# Beta'-coat protein (MGAL_10B047961), Mytilus galloprovincialis [A0A8B6CNW7]

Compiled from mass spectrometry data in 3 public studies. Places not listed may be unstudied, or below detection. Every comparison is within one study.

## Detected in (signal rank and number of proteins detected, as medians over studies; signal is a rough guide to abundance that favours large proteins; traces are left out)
oocytes | no. 220 of 2700 (1 study)
gill | no. 290 of 3600 (1 study)
hemocytes | no. 180 of 1100 (1 study)